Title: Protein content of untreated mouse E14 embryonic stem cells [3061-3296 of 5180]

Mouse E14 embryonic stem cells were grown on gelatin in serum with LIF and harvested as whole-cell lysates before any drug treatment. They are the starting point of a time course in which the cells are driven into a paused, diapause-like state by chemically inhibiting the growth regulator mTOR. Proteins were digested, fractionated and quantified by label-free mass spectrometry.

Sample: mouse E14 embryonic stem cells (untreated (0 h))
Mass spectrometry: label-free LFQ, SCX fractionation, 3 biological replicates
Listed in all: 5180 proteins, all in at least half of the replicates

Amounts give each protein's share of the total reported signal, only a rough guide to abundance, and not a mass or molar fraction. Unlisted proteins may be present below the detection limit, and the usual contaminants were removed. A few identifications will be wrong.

Rank	Symbol	Protein name	Abundance (ppm)	Detected in
3061	Wdr55	WD repeat-containing protein 55	14	3/3
3062	Scyl2	SCY1-like protein 2	14	3/3
3063	Mastl	Serine/threonine-protein kinase greatwall	14	3/3
3064	Hpcal1	Hippocalcin-like protein 1	14	3/3
3065	Mrpl50	Large ribosomal subunit protein mL50	14	3/3
3066	N4bp2	NEDD4-binding protein 2-like 2	14	3/3
3067	Myh13	Myosin, heavy polypeptide 13, skeletal muscle	14	2/3
3068	Ep300	Histone acetyltransferase p300	14	3/3
3069	Rabep2	Rab GTPase-binding effector protein 2	14	3/3
3070	Fbxo38	F-box only protein 38	14	3/3
3071	Nav1	Neuron navigator 1	14	3/3
3072	Ap2s1	AP-2 complex subunit sigma	14	3/3
3073	Srek1	Splicing regulatory glutamine/lysine-rich protein 1	14	3/3
3074	Mon2	Protein MON2 homolog	14	3/3
3075	Faf2	FAS-associated factor 2	14	3/3
3076	Zc3h14	Zinc finger CCCH domain-containing protein 14	14	3/3
3077	Tdp1	Tyrosyl-DNA phosphodiesterase 1	14	3/3
3078	Dip2b	Disco-interacting protein 2 homolog B	14	3/3
3079	Rtn3	Reticulon-3	14	3/3
3080	Commd8	COMM domain-containing protein 8	14	3/3
3081	Rrp8	Ribosomal RNA-processing protein 8	14	3/3
3082	Dhcr24	Delta(24)-sterol reductase	14	3/3
3083	Msh3	DNA mismatch repair protein Msh3	14	3/3
3084	Ice1	Little elongation complex subunit 1	14	3/3
3085	Arpp19	cAMP-regulated phosphoprotein 19	14	3/3
3086	Mycn	N-myc proto-oncogene protein	14	3/3
3087	Ngdn	Neuroguidin	14	3/3
3088	Appl1	DCC-interacting protein 13-alpha	14	3/3
3089	Stat1	Signal transducer and activator of transcription 1	14	3/3
3090	Flot2	Flotillin-2	14	3/3
3091	Noct	Nocturnin	14	3/3
3092	Rfx1	MHC class II regulatory factor RFX1	14	3/3
3093	Chmp1a	Charged multivesicular body protein 1a	14	3/3
3094	Acyp1	Acylphosphatase-1	14	2/3
3095	Mcrs1	Microspherule protein 1	14	3/3
3096	Spg7	Mitochondrial inner membrane m-AAA protease component paraplegin	14	3/3
3097	Cep131	Centrosomal protein of 131 kDa	14	3/3
3098	Wwc2	Protein WWC2	14	3/3
3099	Cdk5rap2	CDK5 regulatory subunit-associated protein 2	14	3/3
3100	Mtmr7	Phosphatidylinositol-3-phosphate phosphatase MTMR7	14	3/3
3101	Pnpla6	Patatin-like phospholipase domain-containing protein 6	14	3/3
3102	Parvb	Beta-parvin	14	3/3
3103	Col18a1	Collagen alpha-1(XVIII) chain	14	3/3
3104	Ndufc2	NADH dehydrogenase [ubiquinone] 1 subunit C2	14	3/3
3105	Gcdh	Glutaryl-CoA dehydrogenase, mitochondrial	14	3/3
3106	Amdhd2	N-acetylglucosamine-6-phosphate deacetylase	14	3/3
3107	Mvk	Mevalonate kinase	14	3/3
3108	Hspa2	Heat shock-related 70 kDa protein 2	14	3/3
3109	Apoe	Apolipoprotein E	14	3/3
3110	Dock7	Dedicator of cytokinesis protein 7	14	3/3
3111	Bles03	UPF0696 protein C11orf68 homolog	14	3/3
3112	Flii	Protein flightless-1 homolog	13	3/3
3113	Fdxr	NADPH:adrenodoxin oxidoreductase, mitochondrial	13	3/3
3114	Naxd	ATP-dependent (S)-NAD(P)H-hydrate dehydratase	13	3/3
3115	Ptar1	Protein prenyltransferase alpha subunit repeat containing 1	13	3/3
3116	Nbn	Nibrin	13	3/3
3117	Blvra	Biliverdin reductase A	13	3/3
3118	Mprip	Myosin phosphatase Rho-interacting protein	13	3/3
3119	Ptges2	Prostaglandin E synthase 2	13	3/3
3120	Itga3	Integrin alpha-3	13	3/3
3121	Mlh1	DNA mismatch repair protein Mlh1	13	3/3
3122	Erf	ETS domain-containing transcription factor ERF	13	3/3
3123	Plod1	Procollagen-lysine,2-oxoglutarate 5-dioxygenase 1	13	3/3
3124	Glmn	Glomulin	13	3/3
3125	Rhot2	Mitochondrial Rho GTPase 2	13	3/3
3126	Psrc1	Proline/serine-rich coiled-coil protein 1	13	3/3
3127	Pck2	Phosphoenolpyruvate carboxykinase [GTP], mitochondrial	13	3/3
3128	Mindy1	Ubiquitin carboxyl-terminal hydrolase MINDY-1	13	3/3
3129	Gins1	DNA replication complex GINS protein PSF1	13	3/3
3130	Cwc15	Spliceosome-associated protein CWC15 homolog	13	3/3
3131	P4ha1	Prolyl 4-hydroxylase subunit alpha-1	13	3/3
3132	Ghitm	Growth hormone-inducible transmembrane protein	13	2/3
3133	Mrpl54	Large ribosomal subunit protein mL54	13	3/3
3134	Hira	Protein HIRA	13	3/3
3135	Cenpc	Centromere protein C	13	3/3
3136	Pxn	Paxillin	13	3/3
3137	Nid2	Nidogen-2	13	3/3
3138	Hccs	Holocytochrome c-type synthase	13	3/3
3139	Fam91a1	Protein FAM91A1	13	3/3
3140	Mme	Neprilysin	13	3/3
3141	Ndufb8	NADH dehydrogenase [ubiquinone] 1 beta subcomplex subunit 8, mitochondrial	13	3/3
3142	Kbtbd8	Kelch repeat and BTB domain-containing protein 8	13	3/3
3143	Prdm2	PR domain zinc finger protein 2	13	3/3
3144	Anapc5	Anaphase-promoting complex subunit 5	13	3/3
3145	Ndufb5	NADH dehydrogenase [ubiquinone] 1 beta subcomplex subunit 5, mitochondrial	13	2/3
3146	Strn	Striatin	13	3/3
3147	Ankzf1	tRNA endonuclease ANKZF1	13	3/3
3148	Sfxn1	Sideroflexin-1	13	3/3
3149	Osbp	Oxysterol-binding protein 1	13	3/3
3150	Dennd4c	DENN domain-containing protein 4C	13	3/3
3151	Npc2	NPC intracellular cholesterol transporter 2	13	3/3
3152	Leng8	Leukocyte receptor cluster member 8 homolog	13	3/3
3153	Usp34	Ubiquitin carboxyl-terminal hydrolase 34	13	3/3
3154	Ube2e2/Ube2e3	Ubiquitin-conjugating enzyme E2 E2	13	3/3
3155	Mrpl2	Large ribosomal subunit protein uL2m	13	3/3
3156	Ak4	Adenylate kinase 4, mitochondrial	13	3/3
3157	Ppfibp1	Liprin-beta-1	13	3/3
3158	Meaf6	Chromatin modification-related protein MEAF6	13	3/3
3159	Hdhd2	Haloacid dehalogenase-like hydrolase domain-containing protein 2	13	2/3
3160	Yars2	Tyrosine--tRNA ligase, mitochondrial	13	3/3
3161	Sirt6	NAD-dependent protein deacylase sirtuin-6	13	3/3
3162	Ubr2	E3 ubiquitin-protein ligase UBR2	13	3/3
3163	Camk2g	Calcium/calmodulin-dependent protein kinase type II subunit gamma	13	3/3
3164	Ddx55	ATP-dependent RNA helicase DDX55	13	3/3
3165	Acot1	Acyl-coenzyme A thioesterase 1	13	3/3
3166	Nrf1	Nuclear respiratory factor 1	13	3/3
3167	Dock1	Dedicator of cytokinesis protein 1	13	3/3
3168	Nfs1	Cysteine desulfurase	13	3/3
3169	Yju2	Splicing factor YJU2	13	3/3
3170	Ube2g1	Ubiquitin-conjugating enzyme E2 G1	13	3/3
3171	Tollip	Toll-interacting protein	13	3/3
3172	Fgd1	FYVE, RhoGEF and PH domain-containing protein 1	13	3/3
3173	Rsbn1l	Round spermatid basic protein 1-like	13	3/3
3174	Arhgap32	Rho GTPase-activating protein 32	13	3/3
3175	Klhl13	Kelch-like protein 13	13	3/3
3176	Qtrt2	Queuine tRNA-ribosyltransferase accessory subunit 2	13	3/3
3177	Tpmt	Thiopurine S-methyltransferase	13	3/3
3178	Pycr3	Pyrroline-5-carboxylate reductase 3	13	3/3
3179	Pef1	Peflin	13	3/3
3180	Kif14	Kinesin-like protein KIF14	13	3/3
3181	Zic3	Zinc finger protein ZIC 3	13	3/3
3182	Znf326	DBIRD complex subunit ZNF326	13	3/3
3183	Rest	RE1-silencing transcription factor	13	3/3
3184	Ppt1	Palmitoyl-protein thioesterase 1	13	3/3
3185	Uap1l1	UDP-N-acetylhexosamine pyrophosphorylase-like protein 1	13	3/3
3186	Inpp5f	Phosphatidylinositide phosphatase SAC2	13	3/3
3187	Smarcal1	SWI/SNF-related matrix-associated actin-dependent regulator of chromatin subfamily A-like protein 1	13	3/3
3188	Mrpl28	Large ribosomal subunit protein bL28m	13	3/3
3189	Lancl1	Glutathione S-transferase LANCL1	13	3/3
3190	Vps45	Vacuolar protein sorting-associated protein 45	12	3/3
3191	Taf5	Transcription initiation factor TFIID subunit 5	12	3/3
3192	Myo18a	Unconventional myosin-XVIIIa	12	3/3
3193	Pih1d1	PIH1 domain-containing protein 1	12	3/3
3194	Rab24	Ras-related protein Rab-24	12	2/3
3195	Atg16l1	Autophagy-related protein 16-1	12	3/3
3196	Sufu	Suppressor of fused homolog	12	3/3
3197	Ciao3	Cytosolic iron-sulfur assembly component 3	12	3/3
3198	Actr1a	Alpha-centractin	12	3/3
3199	Firrm	FIGNL1-interacting regulator of recombination and mitosis	12	3/3
3200	Gab1	GRB2-associated-binding protein 1	12	3/3
3201	Dusp12	Dual specificity protein phosphatase 12	12	3/3
3202	Nup42	Nucleoporin NUP42	12	3/3
3203	Zfx	Zinc finger X-chromosomal protein	12	3/3
3204	Dffa	DNA fragmentation factor subunit alpha	12	3/3
3205	Dus2	tRNA-dihydrouridine(20) synthase [NAD(P)+]-like	12	3/3
3206	Znf280d	Zinc finger protein 280D	12	3/3
3207	Myo9a	Unconventional myosin-IXa	12	2/3
3208	Phaf1	Phagosome assembly factor 1	12	3/3
3209	Nid1	Nidogen-1	12	3/3
3210	Dcun1d5	DCN1-like protein 5	12	3/3
3211	Med12	Mediator of RNA polymerase II transcription subunit 12	12	3/3
3212	Pars2	Probable proline--tRNA ligase, mitochondrial	12	3/3
3213	Stag1	Cohesin subunit SA-1	12	3/3
3214	Ptrhd1	Putative peptidyl-tRNA hydrolase PTRHD1	12	3/3
3215	Ranbp9	Ran-binding protein 9	12	3/3
3216	Chtf18	Chromosome transmission fidelity protein 18 homolog	12	3/3
3217	Gns	N-acetylglucosamine-6-sulfatase	12	3/3
3218	Dnajc17	DnaJ homolog subfamily C member 17	12	3/3
3219	Ttc5	Tetratricopeptide repeat protein 5	12	3/3
3220	Psmd10	26S proteasome non-ATPase regulatory subunit 10	12	3/3
3221	Rdh11	Retinol dehydrogenase 11	12	3/3
3222	Hibch	3-hydroxyisobutyryl-CoA hydrolase, mitochondrial	12	3/3
3223	Coasy	Bifunctional coenzyme A synthase	12	3/3
3224	Map3k4	Mitogen-activated protein kinase kinase kinase 4	12	3/3
3225	Bcar1	Breast cancer anti-estrogen resistance protein 1	12	3/3
3226	Ddx28	Probable ATP-dependent RNA helicase DDX28	12	3/3
3227	Rbfox2	RNA binding protein fox-1 homolog 2	12	3/3
3228	Naprt	Nicotinate phosphoribosyltransferase	12	3/3
3229	Slc16a1	Monocarboxylate transporter 1	12	3/3
3230	Tango6	Transport and Golgi organization protein 6 homolog	12	3/3
3231	Trim2	Tripartite motif-containing protein 2	12	3/3
3232	Washc5	WASH complex subunit 5	12	3/3
3233	Crtap	Cartilage-associated protein	12	3/3
3234	Snx4	Sorting nexin-4	12	3/3
3235	Tut4	Terminal uridylyltransferase 4	12	3/3
3236	Folr1	Folate receptor alpha	12	3/3
3237	Fastkd2	FAST kinase domain-containing protein 2, mitochondrial	12	3/3
3238	Anxa1	Annexin A1	12	3/3
3239	Nop9	Nucleolar protein 9	12	3/3
3240	Ncdn	Neurochondrin	12	3/3
3241	Rpl29	Large ribosomal subunit protein eL29	12	3/3
3242	Spdl1	Protein Spindly	12	3/3
3243	Fnbp1	Formin-binding protein 1	12	3/3
3244	Med15	Mediator of RNA polymerase II transcription subunit 15	12	3/3
3245	Fkbp11	Peptidyl-prolyl cis-trans isomerase FKBP11	12	3/3
3246	Srcap	Snf2-related CREBBP activator protein	12	3/3
3247	Pdk3	[Pyruvate dehydrogenase (acetyl-transferring)] kinase isozyme 3, mitochondrial	12	3/3
3248	Ddx19b	RNA helicase	12	3/3
3249	Erp44	Endoplasmic reticulum resident protein 44	12	3/3
3250	Tbc1d31	TBC1 domain family member 31	12	3/3
3251	Exoc8	Exocyst complex component 8	12	3/3
3252	Brd8	Bromodomain-containing protein 8	12	3/3
3253	Rxrb	Retinoic acid receptor RXR-beta	12	3/3
3254	Ndufa5	NADH dehydrogenase [ubiquinone] 1 alpha subcomplex subunit 5	12	3/3
3255	Aldoc	Fructose-bisphosphate aldolase C	12	3/3
3256	Zfp36l1	mRNA decay activator protein ZFP36L1	12	3/3
3257	Add3	Gamma-adducin	12	3/3
3258	Pccb	Propionyl-CoA carboxylase beta chain, mitochondrial	12	3/3
3259	Arhgap17	Rho GTPase-activating protein 17	12	3/3
3260	Cpped1	Serine/threonine-protein phosphatase CPPED1	12	3/3
3261	Tbl1xr1	F-box-like/WD repeat-containing protein TBL1XR1	12	3/3
3262	Ndufa7	NADH dehydrogenase [ubiquinone] 1 alpha subcomplex subunit 7	12	3/3
3263	Bicral	BRD4-interacting chromatin-remodeling complex-associated protein-like	12	3/3
3264	Ppil2	RING-type E3 ubiquitin-protein ligase PPIL2	12	3/3
3265	Tecr	Very-long-chain enoyl-CoA reductase	12	2/3
3266	Smarcc2	SWI/SNF complex subunit SMARCC2	12	3/3
3267	Actr5	Actin-related protein 5	12	3/3
3268	Brk1	Protein BRICK1	12	2/3
3269	Hus1	Checkpoint protein HUS1	12	3/3
3270	Mkln1	Muskelin	12	3/3
3271	Bag4	BAG family molecular chaperone regulator 4	12	3/3
3272	Dmd	Dystrophin	12	3/3
3273	Mtbp	Mdm2-binding protein	12	3/3
3274	Anxa5	Annexin A5	12	3/3
3275	Btg3	Protein BTG3	12	3/3
3276	Ecsit	Evolutionarily conserved signaling intermediate in Toll pathway, mitochondrial	12	3/3
3277	Mettl27	Methyltransferase like 27	12	3/3
3278	Smap2	Stromal membrane-associated protein 2	12	3/3
3279	Llgl2	LLGL scribble cell polarity complex component 2	12	3/3
3280	Akap13	A-kinase anchor protein 13	11	3/3
3281	Naa12	N-terminal amino-acid N(alpha)-acetyltransferase NatA	11	3/3
3282	Cisd2	CDGSH iron-sulfur domain-containing protein 2	11	3/3
3283	Mms22l	Protein MMS22-like	11	3/3
3284	Cenph	Centromere protein H	11	3/3
3285	Elmo2	Engulfment and cell motility protein 2	11	3/3
3286	Snx27	Sorting nexin-27	11	3/3
3287	Tbrg1	Transforming growth factor beta regulator 1	11	3/3
3288	Pdpk1	3-phosphoinositide-dependent protein kinase 1	11	3/3
3289	Pacs1	Phosphofurin acidic cluster sorting protein 1	11	3/3
3290	Cdkn2aipnl	CDKN2AIP N-terminal-like protein	11	3/3
3291	Thg1l	Probable tRNA(His) guanylyltransferase	11	3/3
3292	Ace3	Angiotensin-converting enzyme-like protein Ace3	11	2/3
3293	Uqcc2	Ubiquinol-cytochrome c reductase complex assembly factor 2	11	3/3
3294	Dab2ip	Disabled homolog 2-interacting protein	11	3/3
3295	Cfap20	Cilia- and flagella-associated protein 20	11	3/3
3296	Mapk8	Mitogen-activated protein kinase 8	11	3/3